Homo sapiens PAAT (ATPase PAAT)

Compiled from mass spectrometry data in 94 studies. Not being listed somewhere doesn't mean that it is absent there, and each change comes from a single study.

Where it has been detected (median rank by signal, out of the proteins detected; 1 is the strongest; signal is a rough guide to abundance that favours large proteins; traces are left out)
  MD55A3 cells [rank 1700 of 7700 (1 study)]
  PSN1 cells [rank 3100 of 8900 (1 study)]
  mesenchymal stem cells [rank 2800 of 6300 (1 study)]
  Flp-In 293 cells [rank 3200 of 7700 (1 study)]
  RC-K8 cells [rank 3600 of 7800 (1 study)]
  cholangiocytes [rank 3600 of 7500 (1 study)]
  fibroblasts (Homo sapiens with human cytomegalovirus) [rank 3400 of 6600 (1 study)]
  K029A cells [rank 3600 of 6600 (1 study)]
  Flp-In T-REx 293 cells [rank 4100 of 8300 (1 study)]
  hTERT RPE-1 cells [rank 4000 of 7800 (2 studies, 2800 to 5300)]
  HCT116 cells [rank 4200 of 8300 (6 studies, 4000 to 5300)]
  MelJuSo cells [rank 3800 of 6700 (1 study)]
  HaCaT cells [rank 4000 of 6600 (1 study)]
  PANC-1 cells [rank 4400 of 8200 (2 studies, 4400 to 4500)]
  U2OS cells [rank 4600 of 8700 (1 study)]
  fibroblasts [rank 4300 of 7300 (1 study)]
  fibroblasts (Homo sapiens with Murine respirovirus) [rank 4300 of 7300 (1 study)]
  HaCaT cells (Homo sapiens with Human alphaherpesvirus 1) [rank 4100 of 6600 (1 study)]
  TIG-3 cells [rank 4300 of 6700 (1 study)]
  A375 cells [rank 5000 of 9000 (1 study)]
  A549 cells (Homo sapiens with Simian adenovirus Y25 with Severe acute respiratory syndrome coronavirus 2) [rank 4300 of 6400 (1 study)]
  HFFF-TERT fibroblasts (Homo sapiens with Vaccinia virus) [rank 4500 of 7200 (1 study)]
  lymphoma cell lines [rank 5200 of 9100 (1 study)]
  HFFF-TERT fibroblasts [rank 4600 of 7000 (1 study)]
  HEK293 cells [rank 5000 of 8200 (8 studies, middle half 4700 to 5300)]
  A549 cells [rank 4900 of 7900 (3 studies, 4300 to 6100)]
  1321N1 cells [rank 5700 of 11000 (1 study)]
  HAP1 cells [rank 5100 of 8500 (2 studies, 3700 to 6500)]
  Jurkat cells [rank 4800 of 7600 (4 studies, 3500 to 5800)]
  induced pluripotent stem cells [rank 5400 of 9600 (3 studies, 5300 to 5900)]
  SW620 cells [rank 4600 of 6800 (1 study)]
  LPS141 cells [rank 5000 of 8200 (1 study)]
  prostate cancer cells [rank 5400 of 9600 (1 study)]
  MEL202 R625G-DEG cells [rank 5000 of 7900 (1 study)]
  A2780 cells [rank 4800 of 7300 (1 study)]
  22Rv1 cells [rank 4800 of 7300 (1 study)]
  iPSC-derived cardiomyocytes [rank 5900 of 11000 (1 study)]
  D283 Med cells [rank 5500 of 9600 (1 study)]
  SH-SY5Y cells [rank 5500 of 9400 (3 studies, 5300 to 5900)]
  HFFF-TERT fibroblasts (Homo sapiens with Human betaherpesvirus 5) [rank 5100 of 7800 (1 study)]
  COR-L24 cells [rank 5400 of 8500 (1 study)]
  HEK293T cells [rank 5300 of 8100 (7 studies, 3000 to 6200)]
  LM2 cells [rank 5100 of 7400 (1 study)]
  HMC3 cells [rank 5400 of 8200 (1 study)]
  embryoid bodies [rank 5800 of 9500 (1 study)]
  SK-MEL-28 cells [rank 6400 of 11000 (1 study)]
  SW480 cells [rank 5500 of 8000 (2 studies, 4700 to 6400)]
  NCI-H1975 cells [rank 5500 of 7900 (1 study)]
  blood outgrowth endothelial cells [rank 5700 of 8300 (1 study)]
  PC-3 cells [rank 5900 of 9000 (1 study)]
  MDA-MB-231 cells [rank 6100 of 9400 (3 studies, 6000 to 6400)]
  HepG2 cells [rank 5900 of 8600 (2 studies, 5100 to 6700)]
  iPSC-derived dopaminergic neurons [rank 6000 of 8800 (1 study)]
  HT-1080 cells [rank 6100 of 8900 (1 study)]
  DLD-1 cells [rank 6500 of 9300 (2 studies, 6300 to 6700)]
  Huh7 cells [rank 7200 of 11000 (1 study)]

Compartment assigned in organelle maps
  actin cytoskeleton, cytosol [HEK293 cells]

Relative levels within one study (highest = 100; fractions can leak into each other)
  autonomic ganglia cancer cell lines 100, biliary tract cancer cell lines 78, bone cancer cell lines 75, soft tissue cancer cell lines 73, down to stomach cancer cell lines 42
  MDA-MB-231 cells 100, BT-549 cells 99, HCC1937 cells 82, MDA-MB-468 cells 74, down to HCC2157 cells 43
  A3 cells 100, Jurkat cells 79, COG-LL-402h cells 76, HPB-ALL cells 76, down to NALL-1 cells 22

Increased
  EBV infection (2 days) vs uninfected, in primary B cells isolated from human peripheral blood and cultured: 4.9× (n=3)
  EBV infection (4 days) vs uninfected, in primary B cells isolated from human peripheral blood and cultured: 4.8× (n=3)
  EBV infection (7 days) vs uninfected, in primary B cells isolated from human peripheral blood and cultured: 4.6× (n=3)
  EBV infection (14 days) vs uninfected, in primary B cells isolated from human peripheral blood and cultured: 5.2× (n=3)
  EBV infection (28 days) vs uninfected, in primary B cells isolated from human peripheral blood and cultured: 4.4× (n=3)
  covalent PIN1 inhibitor CL41 vs DMSO, in cultured human cells: 1.4× (n=2)
  covalent PIN1 inhibitor CL71 vs DMSO, in cultured human cells: 1.5× (n=2)
  covalent PIN1 inhibitor CL74 vs DMSO, in cultured human cells: 1.4× (n=2)
  chronic heat stress 39 °C for 1 day vs 37 °C, wild type, in human HEK293T cells: 1.7× (n=3)
  chronic heat stress 39 °C for 4 days vs 37 °C, wild type, in human HEK293T cells: 1.8× (n=3)
  day 1 vs day 0 of neuronal differentiation, in H9 human embryonic stem cells differentiating into induced neurons by NGN2 induction: 1.4× (n=2)
  iPSC 201B7 vs parental dermal fibroblasts, in human induced pluripotent stem cells 201B7 vs human dermal fibroblasts HDF1388 in culture: 7.1× (n=3)
  12 h after enzymatic dissociation vs undissociated monolayer, in human induced pluripotent stem cell-derived retinal pigment epithelium monolayers: 1.3× (n=3)
  48 h after enzymatic dissociation vs undissociated monolayer, in human induced pluripotent stem cell-derived retinal pigment epithelium monolayers: 1.5× (n=3)
  palbociclib alone (enlarged) vs palbociclib plus Torin1 for 6 days, in human RPE1 cells arrested in G1 with palbociclib: 1.7× (n=3)
  enlarged cells vs contact-inhibited cells, both in palbociclib for 6 days, in human RPE1 cells arrested in G1 with palbociclib: 1.6× (n=3)
  acidic pH 6.4 vs pH 7.4, both in hypoxia, in human SW1222 colorectal cancer cells: 1.9× (n=3)
  2% DMSO vs N2B27 medium without DMSO, in human naive pluripotent stem cells differentiated in 2D culture toward trophectoderm: 1.8×

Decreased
  6 Gy irradiation (48 h) vs untreated, in PBRM1 knockout cells, in human 1BR3-hTERT immortalized fibroblasts: 1.5× (n=2)
  Torin vs DMSO, in cultured human cells (FamC set): 1.4× (n=4)
  5 µM FRB44 vs untreated, in patient-derived GNS166 glioma stem cells cultured as adherent neural stem cell cultures: 2.1× (n=4)
  hypoxia (1% O2, 1 week) vs normoxia (21% O2), in human HEK293 wild-type cells: 1.9× (n=3)
  narciclasine (24 h) vs DMSO, in human HMC3 microglial cells: 1.8× (n=3)
  Torin2 (24 h) vs DMSO, in human HMC3 microglial cells: 1.5× (n=3)
  DMAG-17 (3 days) vs untreated, in proliferative early-passage human IMR90 lung fibroblasts: 1.6× (n=3)
  day 14 of neuronal induction vs undifferentiated iPSCs, in human iPSC-derived cells carrying doxycycline-inducible NGN2, cultured feeder-free: 2× (n=3)
  day 9 of differentiation vs day 0 iPSCs, in human Ff-I01 iPSCs differentiated into hepatocyte-like cells in 2D culture: 1.9× (n=3)
  day 21 of differentiation vs day 0 iPSCs, in human Ff-I01 iPSCs differentiated into hepatocyte-like cells in 2D culture: 2.9× (n=3)
  differentiation day 1 (24 h) vs proliferating myoblasts (day -1), in immortalized human KM155C25 skeletal muscle satellite cells: 1.5× (n=3)
  differentiation day 2 (48 h) vs proliferating myoblasts (day -1), in immortalized human KM155C25 skeletal muscle satellite cells: 1.7× (n=3)
  differentiation day 3 (72 h) vs proliferating myoblasts (day -1), in immortalized human KM155C25 skeletal muscle satellite cells: 1.8× (n=3)
  differentiation day 4 (96 h) vs proliferating myoblasts (day -1), in immortalized human KM155C25 skeletal muscle satellite cells: 2.2× (n=3)
  differentiation for 10 days vs undifferentiated, wild type, in human SH-SY5Y neuroblastoma cells: 1.8× (n=3)
  MZ1-resistant vs parental, in human SUM159 breast cancer cells: 5.6× (n=4)

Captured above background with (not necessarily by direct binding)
  APEX2-ULK1 vs APEX2 alone, both with non-targeting siRNA, in APEX2 proximity-labelling streptavidin pull-downs from human HEK293 Flp-In T-REx cells: 3.5× (n=3)
  APEX2-ULK1 vs APEX2 alone, both with FIP200 siRNA, in APEX2 proximity-labelling streptavidin pull-downs from human HEK293 Flp-In T-REx cells: 3.1× (n=3)
  APEX2-ULK1 wild type vs APEX2 alone, both tethered to mitochondria, in APEX2 proximity-labelling streptavidin pull-downs from human U2OS Flp-In T-REx cells expressing mitochondria-anchored FRB-FIS1: 3.4× (n=3)

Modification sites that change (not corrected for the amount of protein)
  S424 phosphorylation (Q9H8K7): 10% serum (10 min) vs untreated, in human ML-1 cells: 2× lower (n=4)
  S436 phosphorylation (Q9H8K7): 4 days vs 0 min of differentiation, in human pluripotent stem cells differentiating into cerebral organoids: 1.4× lower (n=4)
  S436 phosphorylation (Q9H8K7): 8 days vs 0 min of differentiation, in human pluripotent stem cells differentiating into cerebral organoids: 1.3× lower (n=4)